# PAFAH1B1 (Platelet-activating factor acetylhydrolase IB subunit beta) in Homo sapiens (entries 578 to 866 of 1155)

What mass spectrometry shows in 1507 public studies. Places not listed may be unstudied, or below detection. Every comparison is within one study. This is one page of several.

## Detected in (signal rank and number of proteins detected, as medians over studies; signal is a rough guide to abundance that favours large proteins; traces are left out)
triple-negative breast cancer cells	no. 780 of 2300 (1 study)
RS4;11 cells	no. 1200 of 5800 (1 study)
THP-1 macrophages	no. 1100 of 4800 (9 studies, middle half 860 to 1300)
UT-7 cells	no. 1300 of 5900 (1 study)
SK-HEP-1 cells	no. 990 of 3600 (1 study)
HFF-1 cells (Homo sapiens with Human betaherpesvirus 5)	no. 1200 of 5100 (1 study)
HT-29 cells	no. 1400 of 7100 (6 studies, 620 to 2200)
iPSC-derived skeletal muscle cells	no. 560 of 1200 (1 study)
AsPC-1 cells	no. 1000 of 4000 (3 studies, 790 to 1000)
THP-1 macrophages (Homo sapiens with Vaccinia virus)	no. 1400 of 7200 (1 study)
EGI-1 cells	no. 1300 of 5800 (1 study)
ileum	no. 980 of 3500 (1 study)
amnion	no. 760 of 2100 (1 study)
kidney organoids	no. 1000 of 3800 (2 studies, 960 to 1100)
A549-hACE2 cells (Homo sapiens with Severe acute respiratory syndrome coronavirus 2)	no. 1400 of 6700 (1 study)
HMC3 cells	no. 1500 of 8100 (2 studies, 490 to 2500)
GP2d cells	no. 1300 of 6200 (1 study)
monocytes	no. 900 of 2900 (4 studies, 560 to 2100)
LM3 cells	no. 1200 of 5300 (1 study)
THP-1 cells	no. 1200 of 4800 (17 studies, middle half 990 to 1300)
metastatic pancreatic ductal adenocarcinoma tumor	no. 1400 of 7000 (1 study)
sural nerve	no. 510 of 920 (1 study)
granulosa cells	no. 1100 of 4000 (4 studies, 710 to 1400)
colon organoids	no. 970 of 3300 (3 studies, 730 to 1600)
U937 cells	no. 1200 of 5400 (6 studies, 750 to 2100)
monocytes (Homo sapiens with Zika virus)	no. 890 of 2800 (1 study)
H1688 cells	no. 780 of 2200 (1 study)
LNCaP-abl cells	no. 730 of 1900 (1 study)
right atrial appendage	no. 1100 of 3900 (1 study)
EOL-1 cells	no. 1300 of 5900 (1 study)
LN-18 cells	no. 810 of 2300 (1 study)
T-ALL cells	no. 1200 of 4800 (2 studies, 900 to 1500)
lymph node	no. 760 of 2000 (1 study)
NLF cells	no. 1000 of 3600 (1 study)
mesenchymal stem cells	no. 1200 of 4800 (4 studies, 590 to 3800)
BEAS-2B cells	no. 1200 of 5100 (2 studies, 880 to 1600)
drain fluid	no. 660 of 1500 (1 study)
KGN cells	no. 1100 of 4100 (3 studies, 720 to 1100)
urothelial tumor cells	no. 1000 of 3700 (1 study)
tonsil	no. 1000 of 3600 (2 studies, 790 to 1300)
ReN-derived astrocytes	no. 830 of 2300 (1 study)
ML-2 cells	no. 1300 of 5800 (1 study)
glomerulus	no. 740 of 1800 (4 studies, 580 to 1200)
epithelial cells	no. 930 of 2900 (1 study)
brown adipocytes	no. 960 of 3100 (1 study)
A549-hACE2 cells	no. 1400 of 6700 (1 study)
SNU-475 cells	no. 560 of 1000 (1 study)
Huh7 cells (Homo sapiens with Zika virus)	no. 740 of 1800 (1 study)
SD-1 cells	no. 1300 of 5700 (1 study)
peripheral blood leukemia cells	no. 1300 of 5600 (3 studies, 1100 to 1600)
C-33 A cells	no. 650 of 1400 (1 study)
nasal epithelium ALI culture	no. 1100 of 4300 (1 study)
nasal secretions	no. 650 of 1400 (1 study)
low-density neutrophils	no. 1000 of 3200 (1 study)
ovarian carcinoma	no. 1200 of 4400 (1 study)
HCT-15 cells	no. 1400 of 5900 (2 studies, 800 to 1900)
skeletal muscle	no. 820 of 2200 (15 studies, middle half 760 to 1000)
gastric cancer cell lines	no. 1500 of 7500 (1 study)
surgical drain fluid	no. 730 of 1700 (1 study)
craniopharyngioma	no. 1100 of 3600 (1 study)
epidermis of skin equivalent	no. 1100 of 3700 (1 study)
T47D cells	no. 1200 of 4300 (8 studies, middle half 940 to 1300)
H226 cells	no. 990 of 3100 (1 study)
SK-N-BE(2)-C cells	no. 1200 of 4700 (1 study)
SU.86.86 cells	no. 1600 of 7900 (1 study)
WM-266-4 cells	no. 880 of 2500 (1 study)
MUTZ-3 cells	no. 1100 of 4200 (1 study)
HFF-1 cells (Homo sapiens with Monkeypox virus)	no. 980 of 3000 (1 study)
kidney	no. 990 of 3100 (8 studies, middle half 890 to 1200)
sweat	no. 540 of 920 (2 studies, 530 to 560)
CD4+ CAR-T cells	no. 1300 of 5100 (1 study)
SK-BR-3 cells	no. 1300 of 5600 (3 studies, 680 to 1800)
MDA-MB-435 cells	no. 820 of 2000 (1 study)
cytotrophoblast progenitor cells	no. 980 of 2900 (1 study)
colorectal tumor	no. 1200 of 4000 (5 studies, 970 to 1300)
PC-3 and PC-3M cells	no. 930 of 2600 (1 study)
sonicate fluid	no. 780 of 1900 (2 studies, 680 to 890)
SIG-M5 cells	no. 1400 of 5800 (1 study)
pericytes (Homo sapiens with Human immunodeficiency virus 1 with Severe acute respiratory syndrome coronavirus 2)	no. 1500 of 6500 (1 study)
gingival crevicular fluid (Homo sapiens with microbial community)	no. 900 of 2500 (1 study)
nasal mucosa	no. 1200 of 4000 (1 study)
NCI-H929 cells	no. 1700 of 8500 (1 study)
LNCaP AI cells	no. 1500 of 6700 (1 study)
CaOV3 cells	no. 1300 of 5000 (1 study)
coronary artery smooth muscle cells	no. 1100 of 3600 (2 studies, 940 to 1300)
pancreatic neuroendocrine neoplasm	no. 1600 of 7000 (1 study)
seminal vesicle	no. 800 of 1800 (1 study)
iPSC-derived cardiac cells	no. 1600 of 6800 (1 study)
OCI-AML5 cells	no. 1400 of 5900 (1 study)
bone marrow plasma cells	no. 1300 of 4900 (2 studies, 1300 to 1400)
HSMM-C3 cells	no. 1200 of 4100 (1 study)
nasal epithelium ALI culture (Homo sapiens with Severe acute respiratory syndrome coronavirus 2)	no. 1200 of 4300 (1 study)
OMM2.3 cells	no. 1100 of 3300 (1 study)
U2OS cells	no. 1300 of 5000 (19 studies, middle half 1200 to 1600)
143B cells	no. 1300 of 4500 (1 study)
skeletal muscle fibers	no. 910 of 2300 (6 studies, 500 to 1600)
placenta	no. 860 of 2100 (2 studies, 730 to 990)
endothelial colony forming cells	no. 1700 of 8300 (1 study)
tumor	no. 1500 of 6200 (1 study)
decidua	no. 830 of 1900 (1 study)
lymphoblastoid cells	no. 1100 of 3600 (2 studies)
H1944 cells	no. 980 of 2700 (1 study)
middle temporal gyrus	no. 1100 of 3200 (1 study)
circulating osteoprogenitor cells	no. 1000 of 2900 (1 study)
pericytes (Homo sapiens with Severe acute respiratory syndrome coronavirus 2)	no. 1500 of 6500 (1 study)
OCI-AML3 cells	no. 1300 of 4300 (3 studies, 1100 to 1400)
dentate gyrus	no. 1300 of 4900 (1 study)
SeAx cells	no. 1100 of 3500 (1 study)
NUGC cells	no. 920 of 2200 (1 study)
H9 embryonic stem cells	no. 1300 of 4600 (1 study)
HepAD38 cells	no. 1300 of 4400 (1 study)
colon submucosa/wall	no. 1100 of 3000 (1 study)
honeycomb cyst airway	no. 1200 of 3500 (1 study)
prostate	no. 980 of 2500 (3 studies, 170 to 1500)
Huh7 xenograft tumor (Homo sapiens with Mus musculus)	no. 1300 of 4400 (1 study)
trigeminal ganglion	no. 940 of 2300 (1 study)
internal thoracic artery endothelial cells	no. 1100 of 3000 (1 study)
type 2 skeletal muscle fibers	no. 860 of 1900 (1 study)
SW1990 cells	no. 1600 of 7000 (1 study)
MCF-7 cells	no. 1400 of 5000 (27 studies, middle half 1200 to 1600)
bone marrow	no. 1200 of 3800 (2 studies, 940 to 1500)
naive pluripotent stem cells	no. 1300 of 4300 (1 study)
SCC61 cells	no. 1100 of 3300 (1 study)
RPMI-8226 cells	no. 1600 of 6200 (2 studies, 1200 to 1900)
striatum	no. 580 of 840 (1 study)
lung adenocarcinoma cells	no. 1700 of 7100 (2 studies, 1100 to 2300)
MCF7 and T47D cells	no. 1700 of 7400 (1 study)
sensorimotor cortex	no. 1100 of 3200 (1 study)
3D intestinal model (Homo sapiens with Entamoeba histolytica)	no. 710 of 1200 (1 study)
motor cortex	no. 1100 of 3000 (1 study)
teratoma	no. 1200 of 3400 (1 study)
cardiac microtissue	no. 1200 of 3300 (1 study)
intestinal epithelial cell monolayers	no. 1500 of 5500 (1 study)
3D intestinal model	no. 660 of 1100 (1 study)
MKN cells	no. 960 of 2200 (1 study)
amniotic fluid cells	no. 960 of 2200 (2 studies, 910 to 1000)
CHME3 cells	no. 1300 of 3800 (1 study)
RPE1 cells	no. 1300 of 3800 (4 studies, 760 to 1700)
myospheres	no. 1000 of 2500 (1 study)
MO3.13 cells	no. 1000 of 2400 (2 studies, 970 to 1000)
uterine fluid	no. 1000 of 2400 (1 study)
Hs 766T cells	no. 1000 of 2400 (2 studies, 960 to 1000)
myotubes	no. 1000 of 2500 (3 studies, 760 to 1400)
SUIT-2 cells	no. 980 of 2300 (2 studies, 950 to 1000)
UPMM3 cells	no. 1200 of 3200 (1 study)
HEL92.1.7 cells	no. 1600 of 5800 (1 study)
air-liquid interface bronchial epithelial cultures (Homo sapiens with Rhinovirus C)	no. 910 of 1900 (1 study)
liver	no. 1400 of 4700 (21 studies, middle half 1200 to 1900)
cerebellar white matter	no. 620 of 890 (1 study)
cultured breast cell line	no. 1700 of 6900 (1 study)
A431 cells	no. 1600 of 6200 (4 studies, 1100 to 2400)
PL-21 cells	no. 1600 of 5700 (1 study)
pancreatic cancer cells	no. 1600 of 6300 (3 studies, 890 to 2500)
CD34+ bone marrow cells	no. 1300 of 4100 (1 study)
bone marrow stromal stem cells	no. 1300 of 3700 (1 study)
endometrial stromal cells	no. 750 of 1300 (1 study)
PL45 cells	no. 1000 of 2500 (1 study)
PANC-1 and stellate cell co-culture	no. 990 of 2200 (1 study)
pancreas	no. 1100 of 2600 (7 studies, 170 to 2200)
Patu-T cells	no. 1100 of 2800 (1 study)
bile	no. 960 of 2000 (2 studies, 680 to 1200)
RERF-LC-KJ cells	no. 1200 of 3300 (1 study)
2102Ep cells	no. 1200 of 3200 (1 study)
ERα-CALUX cells	no. 1500 of 4700 (1 study)
outer annulus fibrosus	no. 830 of 1500 (1 study)
prostate cancer organoids	no. 1800 of 7100 (1 study)
iPSC-derived neural stem cells (Homo sapiens with Dengue virus)	no. 830 of 1500 (1 study)
OV231 cells	no. 1800 of 7200 (1 study)
HepG2 cells	no. 1700 of 6000 (20 studies, middle half 1300 to 1800)
exocrine pancreas parenchyma	no. 1100 of 2500 (1 study)
iPSC-derived neural stem cells	no. 830 of 1500 (1 study)
Huh7 cells (Homo sapiens with Poliovirus)	no. 910 of 1800 (1 study)
NCI-H23 cells	no. 1600 of 5400 (2 studies, 1200 to 2000)
ascending colon	no. 1000 of 2300 (1 study)
gingiva	no. 820 of 1400 (1 study)
adipose-derived stem cells	no. 1200 of 3100 (1 study)
NCM460 cells	no. 810 of 1300 (1 study)
ACH-3P cells	no. 1100 of 2600 (1 study)
stem cell-derived islets	no. 1500 of 4700 (1 study)
peripheral blood AML blasts	no. 1600 of 5500 (1 study)
KYSE-270 cells	no. 2000 of 8300 (1 study)
HPAC cells	no. 1100 of 2400 (3 studies, 980 to 1900)
type 1 skeletal muscle fibers	no. 970 of 1900 (1 study)
H460 cells	no. 1500 of 4800 (2 studies, 1000 to 2100)
QH cells	no. 1300 of 3500 (1 study)
HK-2 cells	no. 1500 of 4600 (2 studies, 1100 to 1900)
appendix	no. 1000 of 2000 (1 study)
Expi293F cells	no. 1300 of 3400 (1 study)
iPSC-derived neural stem cells (Homo sapiens with Zika virus)	no. 880 of 1500 (1 study)
sputum	no. 1100 of 2200 (2 studies, 770 to 1400)
MCF7-TR cells	no. 1300 of 3100 (1 study)
CFPAC-1 cells	no. 1100 of 2200 (2 studies, 940 to 1200)
NCI-H292 cells	no. 1000 of 2000 (1 study)
ME-1 cells	no. 1800 of 5800 (1 study)
menstrual blood-derived mesenchymal stem cells	no. 830 of 1300 (1 study)
92-1 cells	no. 1300 of 2900 (1 study)
786-O cells	no. 1100 of 2200 (1 study)
adrenal medulla	no. 1200 of 2400 (1 study)
SK-MEL-239 cells	no. 1600 of 4700 (1 study)
cancer cell lines	no. 2000 of 6900 (2 studies, 840 to 3100)
Huh-7 Lunet cells	no. 1200 of 2700 (1 study)
induced regulatory T cells	no. 1400 of 3500 (1 study)
OE19 cells	no. 1400 of 3200 (1 study)
H1975 cells	no. 1300 of 3000 (1 study)
breast tumor	no. 1500 of 4100 (7 studies, 400 to 1800)
NUGC-4 cells	no. 1200 of 2300 (1 study)
Capan-2 cells	no. 1200 of 2400 (3 studies, 790 to 1300)
NB4 cells	no. 1700 of 4900 (2 studies, 1600 to 1800)
induced hepatocytes	no. 1900 of 5900 (1 study)
bronchoalveolar lavage fluid	no. 1100 of 2000 (3 studies, 820 to 1900)
hepatic progenitor cells	no. 1400 of 3400 (1 study)
spleen	no. 1400 of 3200 (1 study)
urine	no. 1100 of 2100 (2 studies, 950 to 1300)
intervertebral disc (Homo sapiens with Mycobacterium tuberculosis)	no. 920 of 1400 (1 study)
hepatocyte-like cells	no. 1400 of 3300 (1 study)
KG-1 cells	no. 1900 of 6000 (1 study)
Huh7 cells (Homo sapiens with Dengue virus)	no. 1100 of 1800 (1 study)
H292 cells	no. 1000 of 1700 (1 study)
diffuse intrinsic pontine glioma cells	no. 1300 of 2600 (1 study)
Mono-Mac-6 cells	no. 1900 of 6000 (1 study)
macrophages	no. 1500 of 3600 (2 studies, 1000 to 2000)
thyroid	no. 1100 of 1900 (2 studies, 840 to 1400)
BT12 cells	no. 1200 of 2400 (1 study)
MM6 cells	no. 1900 of 5900 (1 study)
proximal tubular epithelial cells	no. 2000 of 6400 (1 study)
SKM-1 cells	no. 2000 of 6000 (1 study)
Kasumi-1 cells	no. 1700 of 4500 (3 studies, 1100 to 2000)
BJ fibroblasts	no. 1300 of 2500 (1 study)
H4 cells	no. 1800 of 5100 (1 study)
THP-1 cells (Homo sapiens with Mycobacterium marinum)	no. 1400 of 3100 (1 study)
T2 cells	no. 1800 of 4700 (1 study)
PEO1 cells	no. 2000 of 6300 (1 study)
Burkitt lymphoma tumor	no. 1800 of 4900 (1 study)
primary hepatocytes	no. 1900 of 5400 (2 studies)
activated CD4+ T cells	no. 1500 of 3400 (1 study)
prostate cancer cells	no. 2400 of 8400 (2 studies, 1400 to 3300)
BxPC-3 cells	no. 1500 of 3300 (3 studies, 1000 to 1600)
esophageal epithelium	no. 1300 of 2500 (1 study)
SCaBER cells	no. 1900 of 5400 (1 study)
KG-1a cells	no. 2000 of 6000 (1 study)
ChiPS4 cells	no. 1600 of 3900 (1 study)
ABC-1 cells	no. 1500 of 3300 (1 study)
intestine	no. 1200 of 2200 (1 study)
MDA-MB-415 cells	no. 1700 of 4000 (1 study)
MKN45 cells	no. 1300 of 2400 (1 study)
BeWo b30 cells	no. 1700 of 4000 (1 study)
SU-DIPGXIII cells	no. 1400 of 2600 (1 study)
OCI cells	no. 1500 of 2900 (1 study)
OE33 cells	no. 1800 of 4600 (2 studies, 1600 to 2100)
Panc 10.05 cells	no. 2000 of 5500 (1 study)
hepatocyte spheroids	no. 1500 of 3200 (3 studies, 1400 to 1900)
left atrial appendage	no. 1300 of 2200 (1 study)
SQ20B cells	no. 1600 of 3200 (1 study)
CuFi-5 cells	no. 1700 of 3700 (1 study)
placental villi (Homo sapiens with Zika virus)	no. 1600 of 3200 (1 study)
HepaRG cells	no. 1300 of 2200 (3 studies, 1200 to 1400)
intracellular in epithelial cells (Pseudomonas aeruginosa with Homo sapiens)	no. 1800 of 4200 (1 study)
PLB-985 cells	no. 2200 of 5900 (1 study)
HL-60 cells	no. 2100 of 5400 (5 studies, 1100 to 2200)
pancreatic stroma	no. 1300 of 2000 (1 study)
hepatocytes	no. 1800 of 3800 (6 studies, 1200 to 2000)
HD-MB03 cells	no. 1900 of 4300 (2 studies, 1300 to 2600)
JSQ-3 cells	no. 1700 of 3300 (1 study)
kidney tubules	no. 2100 of 5000 (1 study)
tumor-associated macrophages	no. 2000 of 4700 (2 studies, 1200 to 2900)
KMS-34 cells	no. 2000 of 4700 (1 study)
RH36 cells	no. 1900 of 4300 (1 study)
SW1463 cells	no. 2800 of 8600 (1 study)
colorectal adenoma	no. 2200 of 5200 (2 studies)
SW1710 cells	no. 1600 of 2500 (1 study)
AML blasts	no. 2400 of 5800 (2 studies, 1300 to 3500)
HSC-6 cells	no. 1800 of 3200 (1 study)
C1R cells	no. 1500 of 2200 (1 study)
placental villi	no. 1900 of 3200 (1 study)
C3A cells	no. 1900 of 3400 (1 study)
MD55A3 cells	no. 2900 of 7700 (1 study)
epithelium overlying fibroblastic foci	no. 1700 of 2500 (1 study)
small airway	no. 1800 of 2600 (1 study)
bile duct	no. 2500 of 4600 (1 study)
K029A cells	no. 3100 of 6600 (1 study)
SCC-25 cells	no. 2200 of 3300 (1 study)
HFF cells infected with parasites (Toxoplasma gondii with Homo sapiens)	no. 2500 of 4000 (1 study)
N/TERT-1 keratinocytes	no. 4200 of 6900 (1 study)

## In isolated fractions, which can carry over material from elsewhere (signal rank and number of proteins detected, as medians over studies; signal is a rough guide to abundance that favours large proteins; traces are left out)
brain, sarkosyl-insoluble fraction	no. 87 of 2500 (1 study)
fetal cortex cerebroids, insoluble extracellular matrix fraction	no. 160 of 2500 (1 study)
MHCC97L cells, extracellular vesicles	no. 120 of 1500 (1 study)
fetal cortex cerebroids, cellular CHAPS-soluble fraction	no. 160 of 2700 (1 study)
frontal cortex, high-speed pellet	no. 110 of 1100 (1 study)
fetal cortex cerebroids, soluble ECM fraction	no. 190 of 2800 (1 study)